RAE1 – Rae1 protein homolog, Equus caballus

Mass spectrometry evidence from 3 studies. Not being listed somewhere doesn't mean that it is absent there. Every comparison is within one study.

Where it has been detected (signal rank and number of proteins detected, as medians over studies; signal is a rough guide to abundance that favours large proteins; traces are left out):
  myofibroblasts  rank 1600 of 3200 (1 study)
  articular cartilage  rank 2100 of 3000 (1 study)
  superficial digital flexor tendon  rank 2600 of 4600 (1 study)
  common digital extensor tendon  rank 2500 of 3800 (1 study)
  deep digital flexor tendon  rank 2700 of 3900 (1 study)